== PRR12 (Proline-rich protein 12) in Homo sapiens [Q9ULL5] (entries 1 to 152 of 304) ==

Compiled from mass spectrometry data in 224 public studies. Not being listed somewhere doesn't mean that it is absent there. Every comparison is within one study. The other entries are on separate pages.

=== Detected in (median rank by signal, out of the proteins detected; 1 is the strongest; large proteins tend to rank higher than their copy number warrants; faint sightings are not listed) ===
tonsil; #350 of 5000 (1 study)
D283 Med cells; #880 of 9600 (1 study)
RCC4 cells; #880 of 6300 (1 study)
fibroblastic foci; #650 of 2700 (1 study)
thoracic aorta; #1500 of 6800 (1 study)
colorectal tumor; #2000 of 8000 (2 studies, 1500 to 2500)
cancer cell lines; #2100 of 7300 (1 study)
NCI-H929 cells; #2400 of 8500 (1 study)
melanoma tumor; #1400 of 2700 (1 study)
TEX cells; #2300 of 6800 (1 study)
JJN-3 cells; #2600 of 8400 (1 study)
MAST109 cells; #2800 of 8700 (1 study)
iPSC-derived neuronal cells; #2700 of 7600 (1 study)
Mast97 cells; #3000 of 8700 (1 study)
iPSC-derived neural cells; #2900 of 8300 (1 study)
A549 cells (Homo sapiens with Simian adenovirus Y25 with Severe acute respiratory syndrome coronavirus 2); #2600 of 6400 (1 study)
KCNR cells; #3000 of 8700 (1 study)
T-ALL cells; #2900 of 7500 (1 study)
embryonic stem cells; #3200 of 9000 (3 studies, 2800 to 4000)
LM2 cells; #2900 of 7400 (1 study)
A549 cells (Homo sapiens with Influenza A virus); #3200 of 8600 (1 study)
NALM-6 cells; #3100 of 8100 (1 study)
SCC13 cells; #2300 of 4400 (1 study)
BT-20 cells; #3100 of 8100 (1 study)
LNCaP AI cells; #2900 of 6700 (1 study)
EBC-1 cells; #3000 of 7100 (1 study)
hESC-derived organoids; #3000 of 7200 (1 study)
KBM-7 cells; #3100 of 7500 (1 study)
fibroblasts (Homo sapiens with Murine respirovirus); #3200 of 7300 (1 study)
SH-SY5Y cells; #3400 of 8400 (9 studies, middle half 3400 to 4300)
fibroblasts; #3200 of 7300 (1 study)
SUM159PT cells; #3200 of 7200 (1 study)
HEK293T cells; #3500 of 8000 (8 studies, middle half 1900 to 5000)
cultured breast cell line; #3300 of 6900 (1 study)
iPSC-derived cardiomyocytes; #4100 of 11000 (1 study)
VCaP cells; #3300 of 7100 (1 study)
MDA-MB-468 cells; #4100 of 11000 (1 study)
OCI-AML2 cells; #2600 of 4400 (1 study)
A549 cells; #3600 of 8000 (7 studies, 2500 to 6400)
LS180 cells; #4300 of 11000 (1 study)
MD55A3 cells; #3700 of 7700 (1 study)
mammary xenograft tumor (Homo sapiens with Mus musculus); #3800 of 8100 (1 study)
HPAC cells; #3300 of 6100 (1 study)
CD34+ hematopoietic stem/progenitor cells; #3600 of 7000 (1 study)
HLE-B3 cells; #2900 of 4600 (1 study)
blastocyst; #3300 of 5800 (1 study)
HaCaT cells (Homo sapiens with Human alphaherpesvirus 1); #3500 of 6600 (1 study)
Merkel cell carcinoma xenograft tumor (Homo sapiens with Mus musculus); #4500 of 11000 (1 study)
Huh7 cells; #4400 of 9800 (3 studies, 4400 to 6200)
TIG-3 cells; #3700 of 6700 (1 study)
Flp-In T-REx 293 cells; #4100 of 8300 (1 study)
T-REx-293 cells; #4300 of 8900 (1 study)
SEM cells; #4100 of 8100 (1 study)
U937 cells; #3800 of 6800 (2 studies, 3500 to 4000)
U1 cells (Homo sapiens with Human immunodeficiency virus 1); #3600 of 6400 (1 study)
induced neurons; #4100 of 7800 (2 studies, 2900 to 5200)
RC-K8 cells; #4100 of 7800 (1 study)
MOLT-4 cells; #3700 of 6100 (1 study)
OCI-Ly1 cells; #4200 of 7900 (1 study)
pancreatic cancer cells; #3700 of 6300 (1 study)
1321N1 cells; #4900 of 11000 (1 study)
mesenchymal stem cells; #3900 of 6900 (2 studies, 3000 to 4900)
A375R cells; #3600 of 5600 (1 study)
MM.1S cells; #4200 of 7600 (2 studies, 3800 to 4500)
MCF-7 cells; #4100 of 7400 (5 studies, 2200 to 4800)
22Rv1 cells; #3800 of 6100 (2 studies, 3200 to 4300)
TT cells; #4300 of 8100 (1 study)
K029A cells; #3900 of 6600 (1 study)
Ramos cells; #4000 of 6700 (2 studies, 3500 to 4500)
CD4+ T cells; #4300 of 7700 (1 study)
prostate cancer cells; #4500 of 8400 (2 studies, 3000 to 6000)
MDA-MB-231 cells; #4500 of 8500 (4 studies, 3200 to 6200)
SNU-C5 cells (Homo sapiens with Escherichia coli); #4700 of 9100 (1 study)
SK-MEL-28 cells; #5200 of 11000 (1 study)
synovial membrane; #4100 of 7000 (1 study)
SNU-C5 cells; #4400 of 8000 (1 study)
ARPE-19 cells; #4600 of 8300 (1 study)
induced pluripotent stem cells; #4400 of 7700 (10 studies, middle half 3100 to 4600)
ovarian clear cell carcinoma cells; #3900 of 6100 (1 study)
lentoid bodies; #4700 of 8700 (1 study)
K562 cells; #4500 of 7700 (4 studies, 2500 to 5300)
foreskin fibroblasts; #4800 of 9000 (1 study)
PC-3 cells; #4400 of 7500 (5 studies, 1700 to 5900)
Huh7 cells (Homo sapiens with Severe acute respiratory syndrome coronavirus 2); #4500 of 7600 (1 study)
A375 cells; #4100 of 6500 (6 studies, 1900 to 4600)
HEK293 cells; #4400 of 7300 (12 studies, middle half 3900 to 5000)
pancreatic neuroendocrine neoplasm; #4300 of 7000 (1 study)
293T cells (Homo sapiens with Severe acute respiratory syndrome coronavirus 2); #4500 of 7600 (1 study)
medulloblastoma; #4700 of 8200 (1 study)
HCT116 cells; #5200 of 9900 (2 studies)
medulloblastoma tumor; #4800 of 8300 (1 study)
293T cells; #4600 of 7600 (1 study)
U2OS cells; #4800 of 8300 (4 studies, 4200 to 7000)
MV4-11 cells; #4500 of 7400 (3 studies, 2400 to 6500)
gastric cancer cell lines; #4600 of 7500 (1 study)
SaOS-2 cells; #4400 of 7000 (1 study)
trophectoderm-like cells; #4900 of 8600 (1 study)
THP-1 cells; #4300 of 6500 (2 studies, 3900 to 4700)
SW480 cells; #4800 of 7900 (1 study)
skin tumor; #4300 of 6500 (1 study)
NCI-H1568 cells; #4600 of 7200 (1 study)
HaCaT cells; #4700 of 7500 (2 studies, 3500 to 5800)
renal proximal tubular epithelial cells; #4700 of 7500 (1 study)
HepG2 cells; #4500 of 6700 (2 studies, 3300 to 5600)
renal proximal tubular epithelial cells (Homo sapiens with BK polyomavirus); #4700 of 7500 (1 study)
Calu-3 cells; #4700 of 7400 (1 study)
WM239A cells; #4600 of 7200 (1 study)
U-87 MG cells; #4700 of 7400 (1 study)
HT-1080 cells; #5200 of 8500 (2 studies, 4900 to 5500)
LNCaP cells; #5300 of 8800 (1 study)
BE(2)-C cells; #4900 of 7400 (1 study)
Huh7 cells (Homo sapiens with MERS coronavirus); #4700 of 6900 (1 study)
SW1990 cells; #4800 of 7000 (1 study)
OVCAR-3 cells; #4900 of 7300 (1 study)
HT-29 cells; #5500 of 9100 (3 studies, 3700 to 5700)
PSN1 cells; #5500 of 8900 (1 study)
BT-549 cells; #5100 of 7500 (1 study)
SW620 cells; #5300 of 7900 (1 study)
embryoid bodies; #5100 of 7200 (1 study)
urothelial cells (Homo sapiens with BK polyomavirus); #5200 of 7500 (1 study)
Calu-3 cells (Homo sapiens with Severe acute respiratory syndrome coronavirus 2); #5200 of 7500 (2 studies, 5100 to 5200)
iPSC-derived retinal pigment epithelium; #5200 of 7600 (1 study)
Caco-2 cells (Homo sapiens with Severe acute respiratory syndrome coronavirus 2); #5200 of 7400 (1 study)
urothelial cells; #5200 of 7500 (1 study)
SK-MEL-147 cells; #5400 of 8000 (1 study)
Flp-In 293 cells; #5300 of 7700 (1 study)
NCI-H660 cells; #5900 of 9500 (1 study)
cerebral organoids; #5400 of 7800 (1 study)
OPM-2 cells; #5600 of 8100 (1 study)
MIA PaCa-2 cells; #5800 of 8600 (1 study)
iPSC-derived macrophages; #6300 of 9100 (1 study)
kidney tubular epithelial cells; #6300 of 9200 (1 study)

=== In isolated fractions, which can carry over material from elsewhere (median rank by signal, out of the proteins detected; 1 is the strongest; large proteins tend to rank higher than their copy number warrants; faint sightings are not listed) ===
middle frontal gyrus, membranes; #330 of 1700 (1 study)
Huh7 cells, nucleus; #1200 of 4200 (1 study)

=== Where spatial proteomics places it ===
nucleus; NCI-H1568 cells, NCI-H1975 cells, NCI-H2009 cells, NCI-H727 cells, HEK293 cells, iNeurons
nucleosol; HCC827 cells

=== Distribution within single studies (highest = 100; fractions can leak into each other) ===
bone cancer cell lines 100, prostate cancer cell lines 94, autonomic ganglia cancer cell lines 84, esophagus cancer cell lines 79, down to pleura cancer cell lines 43
MDA-MB-453 cells 100, MDA-MB-468 cells 68, HCC1599 cells 67, SUM185PE cells 63, down to BT-549 cells 53
induced pluripotent stem cells 100, HT-29 cells 82, RKO cells 24
TT cells 100, KYSE-270 cells 31, COR-L24 cells 22, SU.86.86 cells 10
white adipose tissue 100, stromal vascular fraction 9
HPAC cells 100, Panc 10.05 cells 43, SW1990 cells 36, MIA PaCa-2 cells 18, down to AsPC-1 cells 11
fractions of neural stem cells: nucleus 100, whole 33, cytosol 16

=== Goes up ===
22Rv1 prostate cancer cells vs benign RWPE-1 cells, both in MEM — human 22Rv1 prostate cancer cells vs human RWPE-1 benign prostate epithelial cells — 2.3x (n=3)
adrenocortical tumour vs normal adrenal tissue — adrenal gland tissue from children — 1.5x (n=32)
cPDS vs untreated — human HEK293T cells — 1.8x (n=5)
day 1 vs day 0 of neuronal differentiation — H9 human embryonic stem cells differentiating into induced neurons by NGN2 induction — 1.3x (n=2)
iPSC 201B7 vs parental dermal fibroblasts — human induced pluripotent stem cells 201B7 vs human dermal fibroblasts HDF1388 in culture — 2.5x (n=3)
passage 0 vs day 17 of differentiation — human induced pluripotent stem cells differentiated into keratinocytes in culture — 1.7x (n=5)
chronic BRAF-inhibitor resistant vs parental, both DMSO-treated — human K029A melanoma cells — 1.8x (n=3)
100 nM crenolanib vs DMSO control — human MOLM-14 acute myeloid leukemia cells — 1.3x (n=3)
JWJ-01-306 (3 days) vs DMSO — human pancreatic ductal adenocarcinoma cells — 2.7x (n=3)